RAB11A, Ras-related protein Rab-11A, Homo sapiens

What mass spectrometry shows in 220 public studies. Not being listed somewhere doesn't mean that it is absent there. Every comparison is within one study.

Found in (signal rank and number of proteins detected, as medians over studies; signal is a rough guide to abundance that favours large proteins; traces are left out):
- bile duct  rank 120 of 4600 (1 study)
- pheochromocytoma cells  rank 120 of 3600 (1 study)
- SET-2 cells  rank 160 of 5900 (1 study)
- mobilized peripheral blood CD34+ cells  rank 220 of 8300 (1 study)
- B-ALL cells  rank 100 of 1800 (1 study)
- Flp-In T-REx 293 cells  rank 230 of 8300 (1 study)
- D283 Med cells  rank 270 of 9600 (1 study)
- leukemic stem/progenitor cells  rank 250 of 7800 (1 study)
- SW1463 cells  rank 260 of 8600 (1 study)
- sperm  rank 220 of 5000 (3 studies, 160 to 230)
- Mast97 cells  rank 290 of 8700 (1 study)
- blood neutrophils  rank 220 of 4100 (3 studies, 210 to 3000)
- ME-1 cells  rank 270 of 5800 (1 study)
- HEL92.1.7 cells  rank 270 of 5800 (1 study)
- MAST109 cells  rank 330 of 8700 (1 study)
- KCNR cells  rank 330 of 8700 (1 study)
- UT-7 cells  rank 280 of 5900 (1 study)
- H1299 cells  rank 320 of 7500 (2 studies, 210 to 440)
- Ramos cells  rank 280 of 5500 (2 studies, 260 to 300)
- trophectoderm-like cells  rank 360 of 8600 (1 study)
- CD4+ T cells  rank 360 of 7700 (3 studies, 220 to 4900)
- semen  rank 180 of 1800 (1 study)
- SD-1 cells  rank 340 of 5700 (1 study)
- HCT-15 cells  rank 330 of 5400 (1 study)
- BE(2)-C cells  rank 390 of 7400 (1 study)
- KG-1a cells  rank 350 of 6000 (1 study)
- EOL-1 cells  rank 350 of 5900 (1 study)
- SKM-1 cells  rank 360 of 6000 (1 study)
- ML-2 cells  rank 360 of 5800 (1 study)
- RS4;11 cells  rank 370 of 5800 (1 study)
- MM6 cells  rank 380 of 5900 (1 study)
- Panc-1 cells  rank 380 of 5900 (3 studies, 220 to 810)
- kidney tubular epithelial cells  rank 500 of 9200 (1 study)
- NB4 cells  rank 430 of 6000 (1 study)
- BT-20 cells  rank 500 of 8100 (1 study)
- OCI-AML3 cells  rank 440 of 6000 (1 study)
- KG-1 cells  rank 440 of 6000 (1 study)
- iPSC-derived midbrain progenitor cells  rank 460 of 6700 (1 study)
- U251 cells  rank 420 of 5400 (1 study)
- HEL cells  rank 450 of 5500 (1 study)
- HT-29 cells  rank 600 of 9100 (3 studies, 150 to 5900)
- PL-21 cells  rank 490 of 5700 (1 study)
- patient-derived tumoroids  rank 540 of 6600 (1 study)
- organotypic epidermis  rank 540 of 6700 (1 study)
- hESC-derived organoids  rank 570 of 7200 (1 study)
- Mono-Mac-6 cells  rank 540 of 6000 (1 study)
- Panc 10.05 cells  rank 540 of 5500 (1 study)
- pluripotent stem cells  rank 550 of 5600 (1 study)
- Huh1 cells  rank 580 of 5900 (2 studies, 320 to 840)
- chorionic villi  rank 220 of 770 (1 study)
- brown adipocytes  rank 440 of 3100 (1 study)
- trophoblast stem cells  rank 530 of 4400 (1 study)
- AsPC-1 cells  rank 660 of 6700 (1 study)
- NALM-6 cells  rank 730 of 8100 (1 study)
- PLB-985 cells  rank 620 of 5900 (1 study)
- A549 cells (Homo sapiens with Simian adenovirus Y25 with Severe acute respiratory syndrome coronavirus 2)  rank 660 of 6400 (1 study)
- OCI-AML5 cells  rank 640 of 5900 (1 study)
- SIG-M5 cells  rank 640 of 5800 (1 study)
- EBC-1 cells  rank 720 of 7100 (1 study)
- KBM-7 cells  rank 770 of 7500 (1 study)
- MEL202 R625G-DEG cells  rank 810 of 7900 (1 study)
- OCI-AML2 cells  rank 710 of 6100 (1 study)
- motor cortex  rank 500 of 3000 (1 study)
- gingival crevicular fluid  rank 280 of 880 (1 study)
- BJ fibroblasts  rank 480 of 2500 (1 study)
- SF188 cells  rank 510 of 2800 (1 study)
- interventricular septum  rank 720 of 5400 (1 study)
- HPAC cells  rank 790 of 6100 (1 study)
- A431 cells  rank 920 of 8000 (2 studies, 150 to 1700)
- heart  rank 710 of 4300 (2 studies, 390 to 1000)
- thyroid  rank 480 of 1900 (1 study)
- urinary bladder  rank 790 of 4600 (1 study)
- liver spheroids  rank 450 of 1500 (1 study)
- saliva  rank 380 of 1000 (2 studies, 350 to 420)
- OCI cells  rank 640 of 2900 (1 study)
- hair shaft  rank 250 of 440 (1 study)
- SW1990 cells  rank 1000 of 7000 (1 study)
- spleen  rank 730 of 3200 (1 study)
- blood platelets  rank 780 of 3700 (2 studies, 540 to 1000)
- kidney  rank 470 of 1100 (3 studies, 180 to 500)
- Caki-1 cells  rank 660 of 2200 (1 study)
- aortic smooth muscle cells  rank 1000 of 5300 (1 study)
- Kasumi-1 cells  rank 1000 of 4500 (2 studies, 460 to 1500)
- LM2 cells  rank 1300 of 7400 (1 study)
- hippocampus  rank 1100 of 4700 (2 studies, 720 to 1400)
- KM12 cells  rank 1000 of 4300 (1 study)
- C-33 A cells  rank 620 of 1400 (1 study)
- perirhinal cortex  rank 1300 of 4900 (1 study)
- uterosacral ligament  rank 540 of 870 (1 study)
- A549 cells (Homo sapiens with Influenza A virus)  rank 1600 of 7100 (2 studies, 110 to 3100)
- pancreatic cancer cell lines  rank 1200 of 3500 (1 study)
- HSC-6 cells  rank 1100 of 3200 (1 study)
- naive pluripotent stem cells  rank 1300 of 4300 (1 study)
- Caco-2 cells  rank 1700 of 6800 (3 studies, 1500 to 3800)
- kidney organoids  rank 1400 of 4200 (1 study)
- HCC827 cells  rank 650 of 960 (1 study)
- CA1 region of hippocampus  rank 1600 of 5300 (1 study)
- SiHa cells  rank 840 of 1400 (1 study)
- A549-ACE2 cells (Homo sapiens with Severe acute respiratory syndrome coronavirus 2)  rank 1700 of 5400 (2 studies, 560 to 2800)
- entorhinal cortex  rank 1600 of 4800 (1 study)
- medulloblastoma  rank 2000 of 7200 (1 study)
- SCC-25 cells  rank 1300 of 3300 (1 study)
- SK-MEL-147 cells  rank 2200 of 8000 (1 study)
- Calu-3 cells (Homo sapiens with Severe acute respiratory syndrome coronavirus 2)  rank 2100 of 7400 (3 studies, 340 to 3300)
- NCI-H1975 cells  rank 2200 of 7900 (1 study)
- A549-ACE2 cells  rank 1800 of 5400 (2 studies, 560 to 3100)
- induced neurons  rank 2100 of 6900 (2 studies, 220 to 4000)
- SK-MEL-2 cells  rank 2100 of 6600 (1 study)
- NCI-H2030 cells  rank 2100 of 6200 (1 study)
- Caco-2 cells (Homo sapiens with Severe acute respiratory syndrome coronavirus 2)  rank 2200 of 6300 (2 studies, 520 to 3800)
- Calu-3 cells  rank 2300 of 7400 (2 studies, 1700 to 3000)
- bone marrow plasma cells  rank 1500 of 2800 (1 study)
- BLM cells  rank 2400 of 7700 (1 study)
- intestinal epithelial cell monolayers  rank 2100 of 5500 (1 study)
- U2OS cells  rank 2700 of 8700 (3 studies, 370 to 6200)
- LPS141 cells  rank 2400 of 6600 (1 study)
- HCT116 cells  rank 2200 of 5600 (8 studies, middle half 740 to 3700)
- iPSC-derived microglia  rank 2400 of 6700 (2 studies, 1100 to 3800)
- myotubes  rank 2100 of 4800 (1 study)
- U-937 cells  rank 2400 of 6500 (2 studies, 370 to 4500)
- HT-1080 cells  rank 2700 of 8200 (1 study)
- LNCaP cells  rank 2100 of 4700 (2 studies, 380 to 3900)
- platelets  rank 1900 of 3500 (3 studies, 720 to 1900)
- MCF10A cells  rank 3100 of 8300 (2 studies, 290 to 5800)
- ERα-CALUX cells  rank 2400 of 4700 (1 study)
- placenta barrier model  rank 2900 of 7000 (1 study)
- DLD-1 cells  rank 2800 of 6400 (2 studies, 2100 to 3500)
- bronchial epithelial cells (Homo sapiens with Severe acute respiratory syndrome coronavirus 2)  rank 2600 of 5400 (1 study)
- HaCaT cells  rank 2800 of 5800 (2 studies, 250 to 5300)
- HAP1 cells  rank 3000 of 7100 (6 studies, 2200 to 4700)
- mammary xenograft tumor (Homo sapiens with Mus musculus)  rank 3300 of 8100 (1 study)
- A673 cells  rank 2800 of 5900 (2 studies, 2700 to 2900)
- SNU-C5 cells (Homo sapiens with Escherichia coli)  rank 3500 of 9100 (1 study)
- bronchial epithelial cells  rank 2700 of 5500 (1 study)
- bronchial epithelial cells (Homo sapiens with Severe acute respiratory syndrome-related coronavirus)  rank 2700 of 5400 (1 study)
- A549-ACE2 cells (Homo sapiens with Severe acute respiratory syndrome-related coronavirus)  rank 2800 of 5700 (1 study)
- SNU-C5 cells  rank 3600 of 8000 (1 study)
- SeAx cells  rank 2400 of 3500 (1 study)
- induced pluripotent stem cells  rank 3600 of 7800 (5 studies, 150 to 4800)
- JJN-3 cells  rank 3800 of 8400 (1 study)
- A375 cells  rank 3700 of 8000 (3 studies, 440 to 5200)
- gastric cancer cell lines  rank 3700 of 7500 (1 study)
- colorectal cancer organoids  rank 3400 of 6200 (1 study)
- K029A cells  rank 3500 of 6600 (1 study)
- memory T cells  rank 3400 of 5500 (1 study)
- naive T cells  rank 3300 of 5400 (1 study)
- HUVEC  rank 3400 of 5500 (2 studies, 380 to 6400)
- lung tumor  rank 3200 of 4700 (1 study)
- MCF7 and T47D cells  rank 3900 of 7400 (1 study)
- 1BR3-hTERT cells  rank 4000 of 7400 (1 study)
- ovarian clear cell carcinoma cells  rank 3600 of 6100 (1 study)
- Huh7 cells  rank 4300 of 8200 (3 studies, 190 to 4800)
- astrocytes  rank 3600 of 5600 (1 study)
- SUM159PT cells  rank 4200 of 7200 (1 study)
- Huh7 cells (Homo sapiens with Severe acute respiratory syndrome coronavirus 2)  rank 4400 of 7600 (1 study)
- A549 cells (Homo sapiens with Influenza B virus)  rank 3700 of 5300 (1 study)
- NCI-H929 cells  rank 4700 of 8500 (1 study)
- iPSC-derived cardiomyocytes  rank 5400 of 11000 (1 study)
- astrocytes (Homo sapiens with Human immunodeficiency virus 1 with Severe acute respiratory syndrome coronavirus 2)  rank 3900 of 5600 (1 study)
- testis  rank 4000 of 5700 (1 study)
- enteroids  rank 4200 of 6300 (1 study)
- N/TERT-1 keratinocytes  rank 4400 of 6900 (1 study)
- mesangial cells  rank 4400 of 6800 (1 study)
- OECM-1 cells  rank 4400 of 6700 (1 study)
- differentiated neural progenitor cells  rank 4100 of 5900 (1 study)
- GSC456 glioblastoma stem cells  rank 4500 of 7000 (1 study)
- cholangiocytes  rank 4700 of 7500 (1 study)
- 293T cells  rank 4800 of 7600 (1 study)
- NB1 cells  rank 4500 of 6700 (1 study)
- 293T cells (Homo sapiens with Severe acute respiratory syndrome coronavirus 2)  rank 4900 of 7600 (1 study)
- cancer cell lines  rank 4500 of 6600 (1 study)

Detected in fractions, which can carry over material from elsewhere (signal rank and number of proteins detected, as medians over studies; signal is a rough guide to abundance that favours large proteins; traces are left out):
- A549 cells, late endosomes (Homo sapiens with Influenza A virus)  rank 19 of 7200 (1 study)
- A549 cells, early endosomes (Homo sapiens with Influenza A virus)  rank 27 of 7400 (1 study)
- NBL-S cells, plasma membrane  rank 56 of 4800 (1 study)
- Kelly cells, plasma membrane  rank 47 of 3400 (1 study)
- NB-EBC1 cells, plasma membrane  rank 77 of 5000 (1 study)
- SK-N-AS cells, plasma membrane  rank 85 of 4400 (1 study)
- SH-SY5Y cells, plasma membrane  rank 92 of 4600 (1 study)
- SK-N-BE(2)-C cells, plasma membrane  rank 130 of 4900 (1 study)
- vascular smooth muscle cells, extracellular vesicles  rank 130 of 3900 (1 study)
- NLF cells, plasma membrane  rank 160 of 4300 (1 study)
- IMR-5 cells, plasma membrane  rank 160 of 4500 (1 study)
- HEK293T cells, SEC61b-positive ER membrane vesicles  rank 98 of 1700 (1 study)
- amniotic fluid, extracellular vesicles  rank 160 of 4100 (2 studies, 94 to 230)
- PNT2 cells, membranes  rank 150 of 3000 (1 study)
- MCF10A cells, extracellular vesicles  rank 140 of 2100 (1 study)
- kidney organoids, cellular fraction  rank 200 of 4100 (1 study)
- HEK293T cells, REEP5-positive ER membrane vesicles  rank 200 of 3700 (1 study)
- PC-3 cells, extracellular vesicles  rank 86 of 670 (1 study)
- umbilical vein endothelial cells, culture medium  rank 37 of 120 (1 study)
- NGP cells, plasma membrane  rank 290 of 5500 (1 study)
- HEK293T cells, lysosomes  rank 220 of 2700 (1 study)
- SK-BR-3 cells, membranes  rank 210 of 2500 (1 study)
- neutrophils, neutrophil extracellular traps  rank 120 of 640 (1 study)
- MRC-5 cells, extracellular vesicles  rank 150 of 830 (1 study)
- MDA-MB-231 cells, extracellular vesicles  rank 220 of 1600 (2 studies, 120 to 310)
- BJ fibroblasts, protein aggregates  rank 210 of 1500 (1 study)
- endometrial tumor, extracellular vesicles  rank 170 of 900 (1 study)
- kidney organoids, extracellular matrix  rank 340 of 3500 (1 study)
- Caco-2 cells, membranes  rank 310 of 2600 (1 study)
- 16HBE14o- cells, extracellular vesicles  rank 210 of 1200 (1 study)
- NCCIT cells, membranes  rank 370 of 3400 (1 study)
- retinal pigment epithelium, mitochondria-enriched fraction  rank 490 of 4100 (1 study)
- HEK293T cells, microsomes  rank 620 of 6400 (1 study)
- neuroblastoma xenograft, plasma membrane  rank 550 of 3300 (1 study)
- myotubes, culture medium  rank 680 of 2500 (1 study)
- DOK cells, migrasomes  rank 650 of 2300 (1 study)
- pancreatic cancer cell lines, nucleus  rank 770 of 2800 (1 study)
- rhabdomyosarcoma cells, membranes  rank 980 of 4500 (1 study)
- pancreatic cancer cell lines, cell surface  rank 970 of 3600 (1 study)
- U2OS cells, mitochondria-enriched membranes  rank 1000 of 3900 (1 study)

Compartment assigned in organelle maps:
- nuclear outer membrane-endoplasmic reticulum membrane network (UniProt gives cell membrane and endosome membrane)  HEK293 cells
- plasma membrane  A549 cells

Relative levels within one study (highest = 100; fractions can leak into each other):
- pleura cancer cell lines 100, upper aerodigestive tract cancer cell lines 82, ovary cancer cell lines 80, pancreas cancer cell lines 69, down to haematopoietic and lymphoid cancer cell lines 30
- SET-2 cells 100, HEL92.1.7 cells 61, UT-7 cells 60, ME-1 cells 59, down to OCI-AML2 cells 23
- PLC/PRF/5 cells 100, Huh7 cells 86, SNU-387 cells 80, SNU-182 cells 61, down to HepG2 cells 36
- MCF7 cells 100, SK-MEL-2 cells 80, A431 cells 67, NCI-H2030 cells 67, down to K562 cells 29
- Panc 10.05 cells 100, AsPC-1 cells 87, HPAC cells 69, SW1990 cells 58, down to MIA PaCa-2 cells 40
- PLC/PRF/5 cells 100, Huh7 cells 86, SNU-387 cells 79, PH5CH-LTm cells 62, down to HepG2 cells 36
- MOLM-16 cells 100, K562 cells 47, NOMO-1 cells 31
- fractions of HEK293T cells: REEP5-positive ER membrane vesicles 100, microsomes 28, whole 10
- fractions of HEK293T cells: SEC61b-positive ER membrane vesicles 100, microsomes 49, whole 21
- fractions of MDA-MB-231 cells: large extracellular vesicles 100, small extracellular vesicles 55, blebbisomes 44, motile vesicles 34

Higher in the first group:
- bleomycin (60 ug/mL, 72 h) vs DMSO control [human A549 lung adenocarcinoma cells]: 1.5x (n=5)
- WEHI-092 (10 µM, 6 h) vs DMSO [human DLD-1 colorectal cancer cells]: 2.2x (n=5)
- WEHI-092 (6 h) vs DMSO [human DLD-1 colorectal adenocarcinoma cells]: 2.2x (n=5)
- DMAG-17 (3 days) vs untreated [proliferative early-passage human IMR90 lung fibroblasts]: 2.9x (n=3)
- day 1 vs day 0 of neuronal differentiation [H9 human embryonic stem cells differentiating into induced neurons by NGN2 induction]: 1.5x (n=2)
- day 2 vs day 0 of neuronal differentiation [H9 human embryonic stem cells differentiating into induced neurons by NGN2 induction]: 1.4x (n=2)
- day 17 of differentiation vs day 0 iPSCs [human Ff-I01 iPSCs differentiated into hepatocyte-like cells in 2D culture]: 2.6x (n=2)
- day 21 of differentiation vs day 0 iPSCs [human Ff-I01 iPSCs differentiated into hepatocyte-like cells in 2D culture]: 1.9x (n=3)
- pitavastatin (24 h) vs DMSO, in BRAF-inhibitor resistant cells [human K029A melanoma cells]: 1.4x (n=3)
- pitavastatin (24 h) vs DMSO, in LacZ-expressing cells [chronically BRAF-inhibitor adapted human K029A melanoma cells]: 2x (n=3)
- 10 nM R1881 vs ethanol vehicle [human LNCaP cells grown in charcoal-stripped serum medium]: 1.5x (n=3)
- long-term estrogen deprivation vs parental regular medium [human MCF7 breast cancer cells]: 2x (n=3)
- palbociclib (7 days) vs DMSO, in serum-containing medium [human MDA-MB-231 breast cancer cells]: 1.8x (n=2)
- palbociclib (7 days) vs DMSO, serum-free medium for the last 24 h [human MDA-MB-231 breast cancer cells]: 1.6x (n=3)
- day 59 duct-like organoids vs day 13 pancreatic progenitors [pancreatic cells differentiated in vitro from human embryonic stem cell line HUES8]: 1.7x (n=3)
- 500 nM brequinar (7 days) vs DMSO [human PaTu-8902 pancreatic cancer cells]: 1.7x (n=3)
- 5 uM brequinar (7 days) vs DMSO [human PaTu-8902 pancreatic cancer cells]: 1.7x (n=3)
- palbociclib alone (enlarged) vs palbociclib plus Torin1 for 6 days [human RPE1 cells arrested in G1 with palbociclib]: 1.5x (n=3)
- enlarged cells vs contact-inhibited cells, both in palbociclib for 6 days [human RPE1 cells arrested in G1 with palbociclib]: 1.5x (n=3)
- 1 nM R1881 for 28 h vs DMSO [human VCaP prostate cancer cells after 2 days in hormone-deprived medium]: 2.1x (n=3)
- aging vs control [human WI-38 fibroblast cells]: 1.6x

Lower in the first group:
- ITM2B knockdown vs control [migrasomes purified from human 786-O renal carcinoma cells]: 1.9x (n=3)
- 0.2 mM CoCl2 (24 h) vs untreated [human HEK293T cells]: 1.5x (n=3)
- MARCHF6 knockout vs non-targeting control [human HEK293T cells]: 1.8x (n=3)
- day 8 vs day 0 of neuronal differentiation [H9 human embryonic stem cells differentiating into induced neurons by NGN2 induction]: 2.2x (n=2)
- day 10 vs day 0 of neuronal differentiation [H9 human embryonic stem cells differentiating into induced neurons by NGN2 induction]: 2.9x (n=2)
- passage 0 vs day 17 of differentiation [human induced pluripotent stem cells differentiated into keratinocytes in culture]: 2.1x (n=5)
- pitavastatin plus GGPP vs pitavastatin alone, in BRAF-inhibitor resistant cells [human K029A melanoma cells]: 1.5x (n=3)
- LNCaP prostate cancer cells vs benign RWPE-1 cells, both in MEM [human LNCaP prostate cancer cells vs human RWPE-1 benign prostate epithelial cells]: 1.7x (n=3)
- WEHI-092 (6 h) vs DMSO [human MDA-MB-231 breast cancer cells]: 2.1x (n=5)
- formalin-fixed paraffin-embedded vs fresh frozen preservation [WHO grade I meningioma tumour tissue from patients]: 2x (n=8)
- IGF1 supplementation vs none, day 3 of differentiation [primary human myotubes differentiated in culture from skeletal muscle myoblasts in serum-free medium]: 2.5x (n=4)
- IGF1 supplementation vs none, day 5 of differentiation [primary human myotubes differentiated in culture from skeletal muscle myoblasts in serum-free medium]: 1.8x (n=4)
- IGF1 supplementation vs none, day 7 of differentiation [primary human myotubes differentiated in culture from skeletal muscle myoblasts in serum-free medium]: 2.7x (n=4)
- IGF1 supplementation vs none, day 8 of differentiation [primary human myotubes differentiated in culture from skeletal muscle myoblasts in serum-free medium]: 3.1x (n=4); this study has 3 more such comparisons
- PC3 prostate cancer cells vs benign RWPE-1 cells, both in MEM [human PC3 prostate cancer cells vs human RWPE-1 benign prostate epithelial cells]: 1.6x (n=3)
- KSFM vs MEM culture medium in RWPE-1 cells [human RWPE-1 benign prostate epithelial cells]: 1.7x (n=3)
- 10 µM TBBPA vs DMSO (8 days) [in vitro differentiated human SGBS adipocytes]: 2x (n=4)
- 10 µM TBBPS vs DMSO (8 days) [in vitro differentiated human SGBS adipocytes]: 1.7x (n=4)
- 10 µM TCBPA vs DMSO (8 days) [in vitro differentiated human SGBS adipocytes]: 1.7x (n=4)
- 10 µM TCBPS vs DMSO (8 days) [in vitro differentiated human SGBS adipocytes]: 2.2x (n=4)
- differentiated vs undifferentiated, wild type [human SH-SY5Y neuroblastoma cells]: 2.4x (n=3)

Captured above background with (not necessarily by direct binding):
- TXNDC15-GFP pull-down vs control IP [GFP pull-downs from human cultured epithelial cells]: 7.4x (n=2)
- x-alk-IAA probe with UV vs without UV [neutravidin pull-downs of clicked probe-labeled proteins from human epithelial cancer cells]: 2.6x (n=4)
- SH-SZT2 pull-down (starved) vs SH-GFP pull-down [anti-Strep pull-downs from human HEK293 Flp-In T-REx cells inducibly expressing SH-tagged bait]: 7.2x (n=6)
- TLR7 probe vs IgG control [streptavidin pull-downs of cell-surface proximity-labelled human MEL562 melanoma cells]: quantified only in TLR7 probe (n=3)
- Ac4GalNAz-labelled pull-down vs vehicle (DMSO) pull-down [streptavidin pull-downs of newly synthesized extracellular matrix proteins from human NCI-H358 lung carcinoma cells grown in decellularized rat lung scaffolds]: 2.2x (n=3)
- endocytosed biotinylated capture vs control capture, normoxia [streptavidin pull-downs from human U87MG glioma cells]: quantified only in Endocytosed normoxia (n=3)

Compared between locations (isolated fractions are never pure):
- late vs early endosomes, infected without amphotericin B [Homo sapiens A549 cells]: 2x higher (n=3)
- membrane/organelle fraction vs cytosol, resting cells [Homo sapiens CD4+ T cells]: 3.4x higher (n=3)
- microsomes vs cell lysate [human HEK293T cells expressing cleavable epitope-tagged REEP5]: 2.5x higher (n=3)
- microsomes vs cell lysate [human HEK293T cells expressing cleavable epitope-tagged SEC61b]: 2.2x higher (n=3)
- HepG2 cells vs PH5CH hepatocytes [Homo sapiens]: 1.6x lower (n=3)
- MCF-7 vs HEK293 cells [Homo sapiens]: 1.5x higher (n=3)
- MoVes vs small EVs [extracellular vesicles from human MDA-MB-231 breast cancer cells]: 1.5x lower (n=3)

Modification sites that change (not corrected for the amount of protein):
- S115 phosphorylation (P62491): CRP-XL (10 µg/ml, 5 min) vs resting [washed blood platelets from healthy adult volunteers]: 1.3x lower (n=5)
- S182 phosphorylation (P62491): Prostetin (250 nM, 1 h) vs DMSO, both stimulated with bFGF [human D425 medulloblastoma cells]: 4.4x higher (n=3)
- S190 phosphorylation (P62491): CRP-XL (10 µg/ml, 5 min) vs resting [washed blood platelets from healthy adult volunteers]: 1.4x higher (n=5)
- S190 phosphorylation (P62491): 10% serum (10 min) vs untreated [human cardiac myocytes (HCM) in culture]: 3x higher (n=4)
- S190 phosphorylation (P62491): DYRK1B-SFB overexpression (doxycycline, 36 h) vs DYRK1B control line [human RPE1 epithelial cells]: 1.8x higher (n=2)
- S192 phosphorylation (P62491): 10% serum (10 min) vs untreated [human BT-474 cells]: 7.2x higher (n=4)
- S192 phosphorylation (P62491): 10% serum (10 min) vs untreated [human cardiac myocytes (HCM) in culture]: 6.5x higher (n=4)
- S42 phosphorylation (P62491): CRP-XL (10 µg/ml, 5 min) vs resting [washed blood platelets from healthy adult volunteers]: 1.8x higher (n=5)
- Y73 phosphotyrosine (P62491): CRP-XL (10 µg/ml, 5 min) vs resting [washed blood platelets from healthy adult volunteers]: 2.2x higher (n=5)
- Y8 phosphorylation (P62491): imatinib vs untreated in K562 [human K562 chronic myeloid leukemia cells and their imatinib-resistant derivative ImR]: 2x lower (n=4)
- Y8 phosphorylation (P62491): LY2874455 (100 nM) vs FGF1 (100 ng/ml) [human RMS559 rhabdomyosarcoma cells (FGFR4 V550L)]: 24x lower (n=3)